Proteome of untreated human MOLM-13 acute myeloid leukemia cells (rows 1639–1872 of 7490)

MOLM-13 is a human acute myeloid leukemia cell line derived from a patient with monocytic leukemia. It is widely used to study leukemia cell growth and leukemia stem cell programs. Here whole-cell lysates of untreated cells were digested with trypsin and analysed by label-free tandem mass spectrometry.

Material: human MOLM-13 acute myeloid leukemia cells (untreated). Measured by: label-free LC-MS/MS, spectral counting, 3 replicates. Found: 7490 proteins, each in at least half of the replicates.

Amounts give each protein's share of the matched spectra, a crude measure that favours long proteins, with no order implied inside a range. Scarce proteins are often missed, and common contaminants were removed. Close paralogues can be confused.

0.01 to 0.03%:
Aladin (AAAS); Lysophosphatidylserine lipase ABHD12 (ABHD12); Active breakpoint cluster region-related protein (ABR); Peroxisomal acyl-coenzyme A oxidase 1 (ACOX1); Acetyl-coenzyme A synthetase, cytoplasmic (ACSS2); Alpha-adducin (ADD1); Acylglycerol kinase, mitochondrial (AGK); AP-3 complex subunit delta-1 (AP3D1); ADP-ribosylation factor 4 (ARF4); ADP-ribosylation factor 6 (ARF6); Rho GTPase-activating protein 18 (ARHGAP18); AT-rich interactive domain-containing protein 3A (ARID3A); ADP-ribosylation factor-like protein 8B (ARL8B); Armadillo repeat-containing protein 6 (ARMC6); Beta-arrestin-1 (ARRB1); Tether containing UBX domain for GLUT4 (ASPSCR1); Ubiquitin-like-conjugating enzyme ATG3 (ATG3); V-type proton ATPase subunit G 1 (ATP6V1G1); Ataxin-2 (ATXN2).
Barrier-to-autointegration factor (BANF1); Bromodomain adjacent to zinc finger domain protein 1A (BAZ1A); RecQ-like DNA helicase BLM (BLM); Integrator complex assembly factor BRAT1 (BRAT1); Calcium-binding protein 39 (CAB39); Caspase-4 (CASP4); Leucine-rich repeat transmembrane protein CCDC168 (CCDC168); Coiled-coil domain-containing protein 6 (CCDC6); Cell division cycle-associated protein 2 (CDCA2); Centrosomal protein 43 (CEP43); Chromodomain-helicase-DNA-binding protein 7 (CHD7); Charged multivesicular body protein 7 (CHMP7); ATP-dependent Clp protease proteolytic subunit, mitochondrial (CLPP); CCR4-NOT transcription complex subunit 3 (CNOT3); Protein canopy homolog 3 (CNPY3); Cathepsin B (CTSB); Cullin-4B (CUL4B); CWF19-like protein 1 (CWF19L1); Cytochrome b5 type B (CYB5B).
dCTP pyrophosphatase 1 (DCTPP1); DCN1-like protein 5 (DCUN1D5); L-xylulose reductase (DCXR); ATP-dependent RNA helicase DDX51 (DDX51); Pre-mRNA-splicing factor ATP-dependent RNA helicase DHX16 (DHX16); ATP-dependent RNA helicase DHX8 (DHX8); Disks large-associated protein 5 (DLGAP5); Dynein axonemal assembly factor 5 (DNAAF5); DnaJ homolog subfamily C member 11 (DNAJC11); Cytoplasmic dynein 2 heavy chain 1 (DYNC2H1); Eukaryotic translation elongation factor 1 epsilon-1 (EEF1E1); ER membrane protein complex subunit 2 (EMC2); Histone acetyltransferase p300 (EP300); Band 4.1-like protein 3 (EPB41L3); Eosinophil peroxidase (EPX); Persulfide dioxygenase ETHE1, mitochondrial (ETHE1); Ena/VASP-like protein (EVL); Exocyst complex component 4 (EXOC4); FAS-associated factor 1 (FAF1).
Protein FAM91A1 (FAM91A1); Protein FAM98B (FAM98B); Cyclin-G-associated kinase (GAK); Transcriptional repressor p66-beta (GATAD2B); Gem-associated protein 5 (GEMIN5); Gamma-glutamylcyclotransferase (GGCT); DNA replication complex GINS protein PSF3 (GINS3); Golgi apparatus protein 1 (GLG1); GMP reductase 2 (GMPR2); Nucleolar GTP-binding protein 2 (GNL2); N-acetylglucosamine-6-sulfatase (GNS); Golgin subfamily A member 2 (GOLGA2); Glycerol-3-phosphate dehydrogenase 1-like protein (GPD1L); Gephyrin (GPHN); General transcription factor 3C polypeptide 1 (GTF3C1); Glycogen [starch] synthase, muscle (GYS1); Histone H3.1 (H3C1); Hepatoma-derived growth factor-related protein 2 (HDGFL2); Beta-hexosaminidase subunit beta (HEXB).
HLA class I histocompatibility antigen, B alpha chain (HLA-B); Heterogeneous nuclear ribonucleoprotein L-like (HNRNPLL); Estradiol 17-beta-dehydrogenase 11 (HSD17B11); 17S U2 SnRNP complex component HTATSF1 (HTATSF1); Serine protease HTRA2, mitochondrial (HTRA2); Isocitrate dehydrogenase [NAD] subunit beta, mitochondrial (IDH3B); DNA-binding protein Ikaros (IKZF1); Interferon regulatory factor 8 (IRF8); Immunity-related GTPase family Q protein (IRGQ); Inositol 1,4,5-trisphosphate-gated calcium channel ITPR1 (ITPR1); Lysine-specific demethylase 3B (KDM3B); Kinesin-like protein KIF15 (KIF15); Importin subunit alpha-5 (KPNA1); Protein KRI1 homolog (KRI1); Lysosome-associated membrane glycoprotein 2 (LAMP2); La-related protein 7 (LARP7); Leucine--tRNA ligase, mitochondrial (LARS2); U6 snRNA-associated Sm-like protein LSm1 (LSM1); U6 snRNA-associated Sm-like protein LSm5 (LSM5).
U6 snRNA-associated Sm-like protein LSm6 (LSM6); Lysosomal-trafficking regulator (LYST); Mesencephalic astrocyte-derived neurotrophic factor (MANF); Muscleblind-like protein 1 (MBNL1); Glutathione S-transferase 3, mitochondrial (MGST3); Malectin (MLEC); Corrinoid adenosyltransferase MMAB (MMAB); U3 small nucleolar ribonucleoprotein protein MPP10 (MPHOSPH10); 3-mercaptopyruvate sulfurtransferase (MPST); Large ribosomal subunit protein uL11m (MRPL11); Large ribosomal subunit protein bL12m (MRPL12); Large ribosomal subunit protein bL28m (MRPL28); Large ribosomal subunit protein bL9m (MRPL9); Small ribosomal subunit protein mS27 (MRPS27); Small ribosomal subunit protein uS7m (MRPS7); Ribosome-recycling factor, mitochondrial (MRRF); Mucin-16 (MUC16); Major vault protein (MVP); Myeloid differentiation primary response protein MyD88 (MYD88).
Alpha-N-acetylgalactosaminidase (NAGA); Nicotinate phosphoribosyltransferase (NAPRT); NAD(P)H-hydrate epimerase (NAXE); Condensin-2 complex subunit D3 (NCAPD3); Nuclear receptor coactivator 5 (NCOA5); Nuclear receptor corepressor 1 (NCOR1); Protein NDRG2 (NDRG2); NADH dehydrogenase [ubiquinone] 1 alpha subcomplex subunit 12 (NDUFA12); NADH dehydrogenase [ubiquinone] iron-sulfur protein 4, mitochondrial (NDUFS4); NADH dehydrogenase [ubiquinone] flavoprotein 3, mitochondrial (NDUFV3); Negative elongation factor B (NELFB); Nuclear factor NF-kappa-B p105 subunit (NFKB1); Nucleolar protein 14 (NOP14); Nuclear protein localization protein 4 homolog (NPLOC4); NEDD8-MDP1 protein (NP_001186752.1); serine\threonine-protein phosphatase 4 regulatory subunit 3A (NP_115949.3); Cytosolic purine 5'-nucleotidase (NT5C2); 5'-nucleotidase domain-containing protein 1 (NT5DC1); NudC domain-containing protein 1 (NUDCD1).
Nucleoporin Nup37 (NUP37); Nuclear pore complex protein Nup88 (NUP88); Nuclear transport factor 2 (NUTF2); Ornithine aminotransferase, mitochondrial (OAT); Oxidation resistance protein 1 (OXR1); Serine/threonine-protein kinase OSR1 (OXSR1); Pyruvate carboxylase, mitochondrial (PC); PCNA-associated factor (PCLAF); 28 kDa heat- and acid-stable phosphoprotein (PDAP1); Prefoldin subunit 4 (PFDN4); Phosphatidylinositol-binding clathrin assembly protein (PICALM); GPI-anchor transamidase component PIGS (PIGS); PIH1 domain-containing protein 1 (PIH1D1); Phosphoinositide 3-kinase adapter protein 1 (PIK3AP1); Phosphatidylinositol 5-phosphate 4-kinase type-2 alpha (PIP4K2A); Pyridoxal phosphate homeostasis protein (PLPBP); Phosphomevalonate kinase (PMVK); DNA polymerase delta subunit 3 (POLD3); Polymerase delta-interacting protein 3 (POLDIP3).
DNA-directed RNA polymerase I subunit RPA34 (POLR1G); Inositol hexakisphosphate and diphosphoinositol-pentakisphosphate kinase 2 (PPIP5K2); Protein phosphatase 1A (PPM1A); Protein phosphatase 1F (PPM1F); Serine/threonine-protein phosphatase 4 regulatory subunit 3B (PPP4R3B); Serine/threonine-protein phosphatase 6 regulatory subunit 3 (PPP6R3); Phosphatidylinositol 3,4,5-trisphosphate-dependent Rac exchanger 1 protein (PREX1); Proteasome subunit beta type-10 (PSMB10); Proteasome subunit beta type-6 (PSMB6); Prostaglandin E synthase 2 (PTGES2); Tyrosine-protein phosphatase non-receptor type 7 (PTPN7); Partner of Y14 and mago (PYM1); KH domain-containing RNA-binding protein QKI (QKI); Transcriptional regulator QRICH1 (QRICH1); Rab11 family-interacting protein 1 (RAB11FIP1); Ras-related protein Rab-18 (RAB18); Rab3 GTPase-activating protein catalytic subunit (RAB3GAP1); Ran-binding protein 9 (RANBP9); RAS protein activator like-3 (RASAL3).
Splicing factor 45 (RBM17); Pre-mRNA-splicing factor RBM22 (RBM22); RNA-binding protein 4 (RBM4); E3 ubiquitin-protein ligase RING1 (RING1); Non-secretory ribonuclease (RNASE2); E3 ubiquitin-protein ligase BRE1B (RNF40); RNA polymerase II-associated protein 3 (RPAP3); Ribosomal protein eL22-like (RPL22L1); Large ribosomal subunit protein eL28 (RPL28); Large ribosomal subunit protein eL31 (RPL31); Large ribosomal subunit protein uL29 (RPL35); Large ribosomal subunit protein eL36 (RPL36); Small ribosomal subunit protein uS14 (RPS29); Ribosomal protein S6 kinase alpha-3 (RPS6KA3); Remodeling and spacing factor 1 (RSF1); RUN and FYVE domain-containing protein 1 (RUFY1); Protein S100-A4 (S100A4); Protein SCAF11 (SCAF11); Secretory carrier-associated membrane protein 1 (SCAMP1).
Protein transport protein Sec23A (SEC23A); Protein transport protein Sec24A (SEC24A); Leucine-rich repeat protein SHOC-2 (SHOC2); Electrogenic aspartate/glutamate antiporter SLC25A12, mitochondrial (SLC25A12); Choline transporter-like protein 1 (SLC44A1); SWI/SNF-related matrix-associated actin-dependent regulator of chromatin subfamily A containing DEAD/H box 1 (SMARCAD1); Survival motor neuron protein (SMN1); Small nuclear ribonucleoprotein-associated proteins B and B' (SNRPB/SNRPN); SRSF protein kinase 1 (SRPK1); Striatin (STRN); Succinate--CoA ligase [ADP/GDP-forming] subunit alpha, mitochondrial (SUCLG1); Inactive C-alpha-formylglycine-generating enzyme 2 (SUMF2); Switch-associated protein 70 (SWAP70); Nesprin-1 (SYNE1); Transforming acidic coiled-coil-containing protein 3 (TACC3); Tapasin (TAPBP); F-box-like/WD repeat-containing protein TBL1XR1 (TBL1XR1); Transducin beta-like protein 2 (TBL2); Cytotoxic granule associated RNA binding protein TIA1 (TIA1).
Complex I assembly factor TIMMDC1, mitochondrial (TIMMDC1); Translation machinery-associated protein 16 (TMA16); Thiol S-methyltransferase TMT1B (TMT1B); tRNA (guanine(26)-N(2))-dimethyltransferase (TRMT1); Transformation/transcription domain-associated protein (TRRAP); Elongation factor Ts, mitochondrial (TSFM); Tumor susceptibility gene 101 protein (TSG101); Translocator protein (TSPO); Tubulin alpha-4A chain (TUBA4A); Ubiquitin-conjugating enzyme E2 A (UBE2A); Ubiquitin-conjugating enzyme E2 K (UBE2K); Ubiquilin-4 (UBQLN4); Ubiquitin-fold modifier-conjugating enzyme 1 (UFC1); U3 small nucleolar RNA-associated protein 6 homolog (UTP6); Vacuolar protein-sorting-associated protein 25 (VPS25); Vacuolar protein sorting-associated protein 4A (VPS4A); Wings apart-like protein homolog (WAPL); WD repeat-containing protein 74 (WDR74); WD repeat-containing protein 75 (WDR75).
Pre-mRNA-splicing factor SYF1 (XAB2); DNA repair protein XRCC1 (XRCC1); YLP motif-containing protein 1 (YLPM1); YTH domain-containing family protein 3 (YTHDF3); Zinc finger RNA-binding protein (ZFR); Zinc finger ZZ-type and EF-hand domain-containing protein 1 (ZZEF1).